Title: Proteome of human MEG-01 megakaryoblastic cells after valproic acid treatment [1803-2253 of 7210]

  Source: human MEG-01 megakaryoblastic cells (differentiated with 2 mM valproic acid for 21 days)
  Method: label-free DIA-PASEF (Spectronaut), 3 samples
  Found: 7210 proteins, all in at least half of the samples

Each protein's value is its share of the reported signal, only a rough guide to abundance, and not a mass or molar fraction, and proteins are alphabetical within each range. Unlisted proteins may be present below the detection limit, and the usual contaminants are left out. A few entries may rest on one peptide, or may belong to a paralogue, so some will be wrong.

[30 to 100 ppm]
  AARS1, Alanine--tRNA ligase, cytoplasmic
  AARS2, Alanine--tRNA ligase, mitochondrial
  ABCF2, ATP-binding cassette sub-family F member 2
  ABCF3, ATP-binding cassette sub-family F member 3
  ABHD16A, Phosphatidylserine lipase ABHD16A
  ABI2, Abl interactor 2
  ACADSB, Short/branched chain specific acyl-CoA dehydrogenase, mitochondrial
  ACAP2, Arf-GAP with coiled-coil, ANK repeat and PH domain-containing protein 2
  ACOT13, Acyl-coenzyme A thioesterase 13
  ACOT7, Cytosolic acyl coenzyme A thioester hydrolase
  ACOT9, Acyl-coenzyme A thioesterase 9, mitochondrial
  ACSM4, Acyl-coenzyme A synthetase ACSM4, mitochondrial
  ACTR10, Actin-related protein 10
  ACY1, Aminoacylase-1
  ADD1, Alpha-adducin
  ADH5, Alcohol dehydrogenase class-3
  ADK, Adenosine kinase
  AKR1C1, Aldo-keto reductase family 1 member C1
  ALDH5A1, Succinate-semialdehyde dehydrogenase, mitochondrial
  ALG3, Dol-P-Man:Man(5)GlcNAc(2)-PP-Dol alpha-1,3-mannosyltransferase
  ANK1, Ankyrin-1
  ANKFY1, Rabankyrin-5
  AP1G1, AP-1 complex subunit gamma-1
  AP1M1, AP-1 complex subunit mu-1
  AP3B1, AP-3 complex subunit beta-1
  AP3M1, AP-3 complex subunit mu-1
  APBB1IP, Amyloid beta A4 precursor protein-binding family B member 1-interacting protein
  APOL2, Apolipoprotein L2
  ARGLU1, Arginine and glutamate-rich protein 1
  ARHGAP17, Rho GTPase-activating protein 17
  ARHGAP25, Rho GTPase-activating protein 25
  ARHGAP45, Rho GTPase-activating protein 45
  ARIH1, E3 ubiquitin-protein ligase ARIH1
  ARL1, ADP-ribosylation factor-like protein 1
  ARL15, ADP-ribosylation factor-like protein 15
  ARL6IP4, ADP-ribosylation factor-like protein 6-interacting protein 4
  ARRB2, Beta-arrestin-2
  ASCC3, Activating signal cointegrator 1 complex subunit 3
  ATAD1, Outer mitochondrial transmembrane helix translocase
  ATAD3B, ATPase family AAA domain-containing protein 3B
  ATG9A, Autophagy-related protein 9A
  ATP5MJ, ATP synthase F(0) complex subunit j, mitochondrial
  ATP6V0D1, V-type proton ATPase subunit d 1
  ATP6V1E1, V-type proton ATPase subunit E 1
  ATP6V1H, V-type proton ATPase subunit H
  AUH, Methylglutaconyl-CoA hydratase, mitochondrial
  AUP1, Lipid droplet-regulating VLDL assembly factor AUP1
  BCCIP, BRCA2 and CDKN1A-interacting protein
  BCKDHA, 2-oxoisovalerate dehydrogenase subunit alpha, mitochondrial
  BCR, Breakpoint cluster region protein
  BCS1L, Mitochondrial chaperone BCS1
  BMS1, Ribosome biogenesis protein BMS1 homolog
  BRD1, Bromodomain-containing protein 1
  BRD4, Bromodomain-containing protein 4
  C11orf68, UPF0696 protein C11orf68
  C15orf40, UPF0235 protein C15orf40
  C1orf52, UPF0690 protein C1orf52
  C2CD2L, Phospholipid transfer protein C2CD2L
  CA8, Carbonic anhydrase-related protein
  CAPN2, Calpain-2 catalytic subunit
  CAPNS1, Calpain small subunit 1
  CAPRIN1, Caprin-1
  CARD19, Caspase recruitment domain-containing protein 19
  CARM1, Histone-arginine methyltransferase CARM1
  CBFB, Core-binding factor subunit beta
  CBL, E3 ubiquitin-protein ligase CBL
  CBX3, Chromobox protein homolog 3
  CCAR1, Cell division cycle and apoptosis regulator protein 1
  CDC5L, Cell division cycle 5-like protein
  CDH2, Cadherin-2
  CDIPT, CDP-diacylglycerol--inositol 3-phosphatidyltransferase
  CDK5, Cyclin-dependent kinase 5
  CENPV, Centromere protein V
  CHP1, Calcineurin B homologous protein 1
  CIAO2B, Cytosolic iron-sulfur assembly component 2B
  CLPP, ATP-dependent Clp protease proteolytic subunit, mitochondrial
  CLUH, Clustered mitochondria protein homolog
  CNOT1, CCR4-NOT transcription complex subunit 1
  CNOT9, CCR4-NOT transcription complex subunit 9
  CNP, 2',3'-cyclic-nucleotide 3'-phosphodiesterase
  COPE, Coatomer subunit epsilon
  COPZ1, Coatomer subunit zeta-1
  CPNE3, Copine-3
  CRKL, Crk-like protein
  CRYM, Ketimine reductase mu-crystallin
  CSNK2B, Casein kinase II subunit beta
  CSTF2, Cleavage stimulation factor subunit 2
  CTBP1, C-terminal-binding protein 1
  CTNNA1, Catenin alpha-1
  CTNNAL1, Alpha-catulin
  CTPS1, CTP synthase 1
  CTSB, Cathepsin B
  CTSL, Procathepsin L
  CTSS, Cathepsin S
  CUL4B, Cullin-4B
  DAB2, Disabled homolog 2
  DAD1, Dolichyl-diphosphooligosaccharide--protein glycosyltransferase subunit DAD1
  DARS2, Aspartate--tRNA ligase, mitochondrial
  DAXX, Death domain-associated protein 6
  DAZAP1, DAZ-associated protein 1
  DCAF8, DDB1- and CUL4-associated factor 8
  DCTPP1, dCTP pyrophosphatase 1
  DDI2, Protein DDI1 homolog 2
  DDX27, Probable ATP-dependent RNA helicase DDX27
  DDX41, Probable ATP-dependent RNA helicase DDX41
  DDX42, ATP-dependent RNA helicase DDX42
  DDX49, Probable ATP-dependent RNA helicase DDX49
  DDX52, Probable ATP-dependent RNA helicase DDX52
  DDX60, Probable ATP-dependent RNA helicase DDX60
  DEF6, Differentially expressed in FDCP 6 homolog
  DENR, Density-regulated protein
  DHCR7, 7-dehydrocholesterol reductase
  DHODH, Dihydroorotate dehydrogenase (quinone), mitochondrial
  DHRS7, Dehydrogenase/reductase SDR family member 7
  DHX30, ATP-dependent RNA helicase DHX30
  DIS3, Exosome complex exonuclease RRP44
  DNAH6, Dynein axonemal heavy chain 6
  DNAJA3, DnaJ homolog subfamily A member 3, mitochondrial
  DNAJA4, DnaJ homolog subfamily A member 4
  DNAJC3, DnaJ homolog subfamily C member 3
  DNAJC7, DnaJ homolog subfamily C member 7
  DNMT1, DNA (cytosine-5)-methyltransferase 1
  DOK2, Docking protein 2
  DPYSL2, Dihydropyrimidinase-related protein 2
  DRAP1, Dr1-associated corepressor
  DRG2, Developmentally-regulated GTP-binding protein 2
  DSP, Desmoplakin
  ECHS1, Enoyl-CoA hydratase, mitochondrial
  ECI1, Enoyl-CoA delta isomerase 1, mitochondrial
  ECI2, Enoyl-CoA delta isomerase 2
  EDF1, Endothelial differentiation-related factor 1
  EIF1B, Eukaryotic translation initiation factor 1b
  EIF2B5, Translation initiation factor eIF2B subunit epsilon
  EIF4G2, Eukaryotic translation initiation factor 4 gamma 2
  EIPR1, EARP and GARP complex-interacting protein 1
  ELOC, Elongin-C
  EMC3, ER membrane protein complex subunit 3
  ENDOD1, Endonuclease domain-containing 1 protein
  ENOPH1, Enolase-phosphatase E1
  EPS15, Epidermal growth factor receptor substrate 15
  ESYT2, Extended synaptotagmin-2
  ETFDH, Electron transfer flavoprotein-ubiquinone oxidoreductase, mitochondrial
  EXOC3L2, Exocyst complex component 3-like protein 2
  EXOC4, Exocyst complex component 4
  EXOSC1, Exosome complex component CSL4
  EXOSC9, Exosome complex component RRP45
  FAHD2A, Oxaloacetate tautomerase FAHD2A, mitochondrial
  FAM107B, Protein FAM107B
  FAM114A2, Protein FAM114A2
  FANCM, Fanconi anemia group M protein
  FASTKD5, FAST kinase domain-containing protein 5, mitochondrial
  FKBP2, Peptidyl-prolyl cis-trans isomerase FKBP2
  FRG1, Protein FRG1
  GADD45GIP1, Large ribosomal subunit protein mL64
  GALK2, N-acetylgalactosamine kinase
  GATAD2A, Transcriptional repressor p66-alpha
  GATAD2B, Transcriptional repressor p66-beta
  GATC, Glutamyl-tRNA(Gln) amidotransferase subunit C, mitochondrial
  GATD1, Glutamine amidotransferase-like class 1 domain-containing protein 1
  GBA1, Lysosomal acid glucosylceramidase
  GBF1, Golgi-specific brefeldin A-resistance guanine nucleotide exchange factor 1
  GCA, Grancalcin
  GFUS, GDP-L-fucose synthase
  GLRX3, Glutaredoxin-3
  GM2A, Ganglioside GM2 activator
  GNAI1, Guanine nucleotide-binding protein G(i) subunit alpha-1
  GNAS, Guanine nucleotide-binding protein G(s) subunit alpha isoforms short
  GNPDA1, Glucosamine-6-phosphate deaminase 1
  GPD1L, Glycerol-3-phosphate dehydrogenase 1-like protein
  GPD2, Glycerol-3-phosphate dehydrogenase, mitochondrial
  GRK2, Beta-adrenergic receptor kinase 1
  GRN, Progranulin
  GSPT1, Eukaryotic peptide chain release factor GTP-binding subunit ERF3A
  GSTK1, Glutathione S-transferase kappa 1
  GTF2B, Transcription initiation factor IIB
  GTPBP6, Putative GTP-binding protein 6
  GUF1, Translation factor GUF1, mitochondrial
  HAGH, Hydroxyacylglutathione hydrolase, mitochondrial
  HBS1L, HBS1-like protein
  HDLBP, Vigilin
  HIBADH, 3-hydroxyisobutyrate dehydrogenase, mitochondrial
  HMG20B, SWI/SNF-related matrix-associated actin-dependent regulator of chromatin subfamily E member 1-related
  HNRNPH2, Heterogeneous nuclear ribonucleoprotein H2
  HPRT1, Hypoxanthine-guanine phosphoribosyltransferase
  INTS1, Integrator complex subunit 1
  IQGAP2, Ras GTPase-activating-like protein IQGAP2
  ITGA2, Integrin alpha-2
  JAK1, Tyrosine-protein kinase JAK1
  KGD4, Alpha-ketoglutarate dehydrogenase component 4
  KHK, Ketohexokinase
  KIT, Mast/stem cell growth factor receptor Kit
  KPNA3, Importin subunit alpha-4
  KPNA6, Importin subunit alpha-7
  KSR1, Kinase suppressor of Ras 1
  KTN1, Kinectin
  LACTB2, Endoribonuclease LACTB2
  LCLAT1, Lysocardiolipin acyltransferase 1
  LIMA1, LIM domain and actin-binding protein 1
  LIPA, Lysosomal acid lipase/cholesteryl ester hydrolase
  LMAN2L, VIP36-like protein
  LPCAT3, Lysophospholipid acyltransferase 5
  LSM12, Protein LSM12
  LYPLAL1, Lysophospholipase-like protein 1
  LYZ, Lysozyme C
  MAGT1, Dolichyl-diphosphooligosaccharide--protein glycosyltransferase subunit MAGT1
  MAN1A1, Mannosyl-oligosaccharide 1,2-alpha-mannosidase IA
  MAP2K1, Dual specificity mitogen-activated protein kinase kinase 1
  MAP7, Ensconsin
  MAPK3, Mitogen-activated protein kinase 3
  MARK2, Serine/threonine-protein kinase MARK2
  MCCC1, Methylcrotonoyl-CoA carboxylase subunit alpha, mitochondrial
  MCM2, DNA replication licensing factor MCM2
  MCM4, DNA replication licensing factor MCM4
  MCM6, DNA replication licensing factor MCM6
  MCM7, DNA replication licensing factor MCM7
  MCU, Calcium uniporter protein, mitochondrial
  METAP2, Methionine aminopeptidase 2
  MFN2, Mitofusin-2
  MIX23, Protein MIX23
  MMP1, Interstitial collagenase
  MPDU1, Mannose-P-dolichol utilization defect 1 protein
  MPHOSPH10, U3 small nucleolar ribonucleoprotein protein MPP10
  MRPL11, Large ribosomal subunit protein uL11m
  MRPL15, Large ribosomal subunit protein uL15m
  MRPL16, Large ribosomal subunit protein uL16m
  MRPL19, Large ribosomal subunit protein bL19m
  MRPL27, Large ribosomal subunit protein bL27m
  MRPL38, Large ribosomal subunit protein mL38
  MRPL39, Large ribosomal subunit protein mL39
  MRPL4, Large ribosomal subunit protein uL4m
  MRPL40, Large ribosomal subunit protein mL40
  MRPL45, Large ribosomal subunit protein mL45
  MRPL47, Large ribosomal subunit protein uL29m
  MRPL9, Large ribosomal subunit protein bL9m
  MRPS12, Small ribosomal subunit protein uS12m
  MRPS15, Small ribosomal subunit protein uS15m
  MRPS26, Small ribosomal subunit protein mS26
  MRPS34, Small ribosomal subunit protein mS34
  MT-ND2, NADH-ubiquinone oxidoreductase chain 2
  MTA1, Metastasis-associated protein MTA1
  MTAP, S-methyl-5'-thioadenosine phosphorylase
  MTFR1L, Mitochondrial fission regulator 1-like
  MTOR, Serine/threonine-protein kinase mTOR
  MTSS1, Protein MTSS 1
  MTX1, Metaxin-1
  MTX2, Metaxin-2
  MYEF2, Myelin expression factor 2
  MYO6, Unconventional myosin-VI
  NAE1, NEDD8-activating enzyme E1 regulatory subunit
  NAP1L1, Nucleosome assembly protein 1-like 1
  NASP, Nuclear autoantigenic sperm protein
  NCEH1, Neutral cholesterol ester hydrolase 1
  NCSTN, Nicastrin
  NDUFA4, Cytochrome c oxidase subunit NDUFA4
  NDUFA7, NADH dehydrogenase [ubiquinone] 1 alpha subcomplex subunit 7
  NDUFB1, NADH dehydrogenase [ubiquinone] 1 beta subcomplex subunit 1
  NDUFB5, NADH dehydrogenase [ubiquinone] 1 beta subcomplex subunit 5, mitochondrial
  NDUFB8, NADH dehydrogenase [ubiquinone] 1 beta subcomplex subunit 8, mitochondrial
  NDUFC2, NADH dehydrogenase [ubiquinone] 1 subunit C2
  NENF, Neudesin
  NIFK, MKI67 FHA domain-interacting nucleolar phosphoprotein
  NIT2, Omega-amidase NIT2
  NOL10, Nucleolar protein 10
  NOL11, Nucleolar protein 11
  NOL6, Nucleolar protein 6
  NOL9, Polynucleotide 5'-hydroxyl-kinase NOL9
  NPM3, Nucleoplasmin-3
  NQO2, Ribosyldihydronicotinamide dehydrogenase [quinone]
  NRGN, Neurogranin
  NSUN4, 5-cytosine rRNA methyltransferase NSUN4
  NUDT19, Acyl-coenzyme A diphosphatase NUDT19
  NUDT4, Diphosphoinositol polyphosphate phosphohydrolase 2
  NUP107, Nuclear pore complex protein Nup107
  NUP133, Nuclear pore complex protein Nup133
  NUP160, Nuclear pore complex protein Nup160
  NUP188, Nucleoporin NUP188
  NUP214, Nuclear pore complex protein Nup214
  NUP43, Nucleoporin Nup43
  NUP88, Nuclear pore complex protein Nup88
  OGFOD3, 2-oxoglutarate and iron-dependent oxygenase domain-containing protein 3
  OGFR, Opioid growth factor receptor
  OSGEP, tRNA N6-adenosine threonylcarbamoyltransferase
  PAAF1, Proteasomal ATPase-associated factor 1
  PBXIP1, Pre-B-cell leukemia transcription factor-interacting protein 1
  PCCA, Propionyl-CoA carboxylase alpha chain, mitochondrial
  PCNA, Proliferating cell nuclear antigen
  PCYT2, Ethanolamine-phosphate cytidylyltransferase
  PDE12, 2',5'-phosphodiesterase 12
  PDK1, [Pyruvate dehydrogenase (acetyl-transferring)] kinase isozyme 1, mitochondrial
  PDLIM7, PDZ and LIM domain protein 7
  PDS5B, Sister chromatid cohesion protein PDS5 homolog B
  PFDN4, Prefoldin subunit 4
  PHF6, PHD finger protein 6
  PHYHIP, Phytanoyl-CoA hydroxylase-interacting protein
  PI4K2A, Phosphatidylinositol 4-kinase type 2-alpha
  PIP4K2C, Phosphatidylinositol 5-phosphate 4-kinase type-2 gamma
  PIP4P1, Type 1 phosphatidylinositol 4,5-bisphosphate 4-phosphatase
  PKN1, Serine/threonine-protein kinase N1
  PLCB3, 1-phosphatidylinositol 4,5-bisphosphate phosphodiesterase beta-3
  PLCG2, 1-phosphatidylinositol 4,5-bisphosphate phosphodiesterase gamma-2
  PLIN2, Perilipin-2
  PLRG1, Pleiotropic regulator 1
  PNKP, Bifunctional polynucleotide phosphatase/kinase
  POLR1B, DNA-directed RNA polymerase I subunit RPA2
  POLR2A, DNA-directed RNA polymerase II subunit RPB1
  POLR2B, DNA-directed RNA polymerase II subunit RPB2
  PON2, Serum paraoxonase/arylesterase 2
  POP1, Ribonucleases P/MRP protein subunit POP1
  POR, NADPH--cytochrome P450 reductase
  PPCS, Phosphopantothenate--cysteine ligase
  PPP6R1, Serine/threonine-protein phosphatase 6 regulatory subunit 1
  PQBP1, Polyglutamine-binding protein 1
  PRC1, Protein regulator of cytokinesis 1
  PREB, Guanine nucleotide-exchange factor SEC12
  PRKD2, Serine/threonine-protein kinase D2
  PRPF4, U4/U6 small nuclear ribonucleoprotein Prp4
  PRPF6, Pre-mRNA-processing factor 6
  PRRC2A, Protein PRRC2A
  PSMB10, Proteasome subunit beta type-10
  PSMD4, 26S proteasome non-ATPase regulatory subunit 4
  PSMD5, 26S proteasome non-ATPase regulatory subunit 5
  PSTPIP2, Proline-serine-threonine phosphatase-interacting protein 2
  PTBP2, Polypyrimidine tract-binding protein 2
  PTGES2, Prostaglandin E synthase 2
  PTK2, Focal adhesion kinase 1
  PTMS, Parathymosin
  PTRH1, Peptidyl-tRNA hydrolase
  PTRH2, Peptidyl-tRNA hydrolase 2, mitochondrial
  PURB, Transcriptional regulator protein Pur-beta
  PYGM, Glycogen phosphorylase, muscle form
  QKI, KH domain-containing RNA-binding protein QKI
  RAB11A, Ras-related protein Rab-11A
  RAB1A, Ras-related protein Rab-1A
  RAB3GAP2, Rab3 GTPase-activating protein non-catalytic subunit
  RAB8B, Ras-related protein Rab-8B
  RAD23B, UV excision repair protein RAD23 homolog B
  RALA, Ras-related protein Ral-A
  RANBP1, Ran-specific GTPase-activating protein
  RANBP6, Ran-binding protein 6
  RAP1GDS1, Rap1 GTPase-GDP dissociation stimulator 1
  RBM12B, RNA-binding protein 12B
  RBM17, Splicing factor 45
  RBM19, Probable RNA-binding protein 19
  RBM4B, RNA-binding protein 4B
  RBMXL1, RNA binding motif protein, X-linked-like-1
  RCL1, RNA 3'-terminal phosphate cyclase-like protein
  RDH11, Retinol dehydrogenase 11
  RELA, Transcription factor p65
  REXO4, RNA exonuclease 4
  RFTN1, Raftlin
  RGS10, Regulator of G-protein signaling 10
  RHOT2, Mitochondrial Rho GTPase 2
  RNMT, mRNA cap guanine-N(7) methyltransferase
  RP2, Protein XRP2
  RPS4Y1, Small ribosomal subunit protein eS4, Y isoform 1
  RRAGC, Ras-related GTP-binding protein C
  RRP1B, Ribosomal RNA processing protein 1 homolog B
  S100A4, Protein S100-A4
  SART1, U4/U6.U5 tri-snRNP-associated protein 1
  SBDS, Ribosome maturation protein SBDS
  SCFD1, Sec1 family domain-containing protein 1
  SCRN1, Secernin-1
  SCYL2, SCY1-like protein 2
  SEC23IP, SEC23-interacting protein
  SEC61A1, Protein transport protein Sec61 subunit alpha isoform 1
  SEC61G, Protein transport protein Sec61 subunit gamma
  SF3A2, Splicing factor 3A subunit 2
  SF3B4, Splicing factor 3B subunit 4
  SH3BP1, SH3 domain-binding protein 1
  SH3GL1, Endophilin-A2
  SIGLEC6, Sialic acid-binding Ig-like lectin 6
  SKIC3, Superkiller complex protein 3
  SLAMF6, SLAM family member 6
  SLC30A7, Zinc transporter 7
  SMAP2, Stromal membrane-associated protein 2
  SMARCD2, SWI/SNF-related matrix-associated actin-dependent regulator of chromatin subfamily D member 2
  SMC1A, Structural maintenance of chromosomes protein 1A
  SNAP29, Synaptosomal-associated protein 29
  SNRNP40, U5 small nuclear ribonucleoprotein 40 kDa protein
  SNRPA, U1 small nuclear ribonucleoprotein A
  SNX1, Sorting nexin-1
  SORD, Sorbitol dehydrogenase
  SPR, Sepiapterin reductase
  SRP54, Signal recognition particle subunit SRP54
  STARD3NL, STARD3 N-terminal-like protein
  STK26, Serine/threonine-protein kinase 26
  STON2, Stonin-2
  SUPT5H, Transcription elongation factor SPT5
  SYBU, Syntabulin
  SYK, Tyrosine-protein kinase SYK
  TAP1, Antigen peptide transporter 1
  TARS2, Threonine--tRNA ligase, mitochondrial
  TBC1D15, TBC1 domain family member 15
  TEX10, Testis-expressed protein 10
  TEX264, Testis-expressed protein 264
  TFB2M, Dimethyladenosine transferase 2, mitochondrial
  TGFBR2, TGF-beta receptor type-2
  THOP1, Thimet oligopeptidase
  TIMM13, Mitochondrial import inner membrane translocase subunit Tim13
  TIMMDC1, Complex I assembly factor TIMMDC1, mitochondrial
  TM9SF2, Transmembrane 9 superfamily member 2
  TM9SF4, Transmembrane 9 superfamily member 4
  TMBIM1, Protein lifeguard 3
  TMED3, Transmembrane emp24 domain-containing protein 3
  TMEM11, Transmembrane protein 11, mitochondrial
  TMEM201, Transmembrane protein 201
  TMEM30A, Cell cycle control protein 50A
  TNPO3, Transportin-3
  TOE1, Target of EGR1 protein 1
  TOMM20, Mitochondrial import receptor subunit TOM20 homolog
  TOMM34, Mitochondrial import receptor subunit TOM34
  TP53RK, EKC/KEOPS complex subunit TP53RK
  TPBG, Trophoblast glycoprotein
  TPM1, Tropomyosin alpha-1 chain
  TRIP10, Cdc42-interacting protein 4
  TRIP4, Activating signal cointegrator 1
  TSFM, Elongation factor Ts, mitochondrial
  TST, Thiosulfate sulfurtransferase
  TTC1, Tetratricopeptide repeat protein 1
  TUBA1C, Tubulin alpha-1C chain
  TXN2, Thioredoxin, mitochondrial
  UBFD1, Ubiquitin domain-containing protein UBFD1
  UBLCP1, Ubiquitin-like domain-containing CTD phosphatase 1
  UBTF, Nucleolar transcription factor 1
  UCHL5, Ubiquitin carboxyl-terminal hydrolase isozyme L5
  UFD1, Ubiquitin recognition factor in ER-associated degradation protein 1
  UFM1, Ubiquitin-fold modifier 1
  UNC13D, Protein unc-13 homolog D
  UNC45A, Protein unc-45 homolog A
  USP39, Ubiquitin carboxyl-terminal hydrolase 39
  USP9X, Ubiquitin carboxyl-terminal hydrolase 9X
  UTP14A, U3 small nucleolar RNA-associated protein 14 homolog A
  UTP4, U3 small nucleolar RNA-associated protein 4 homolog
  VAMP7, Vesicle-associated membrane protein 7
  VKORC1, Vitamin K epoxide reductase complex subunit 1
  VPS13C, Intermembrane lipid transfer protein VPS13C
  VPS25, Vacuolar protein-sorting-associated protein 25
  VPS33A, Vacuolar protein sorting-associated protein 33A
  VWA5A, von Willebrand factor A domain-containing protein 5A
  WASHC5, WASH complex subunit 5
  WBP11, WW domain-binding protein 11
  WDR43, WD repeat-containing protein 43
  WDR46, WD repeat-containing protein 46
  WDR74, WD repeat-containing protein 74
  WDR75, WD repeat-containing protein 75
  WNK1, Serine/threonine-protein kinase WNK1
  XRCC1, DNA repair protein XRCC1
  YARS2, Tyrosine--tRNA ligase, mitochondrial
  YME1L1, ATP-dependent zinc metalloprotease YME1L1
  ZC3H14, Zinc finger CCCH domain-containing protein 14
  ZNF207, BUB3-interacting and GLEBS motif-containing protein ZNF207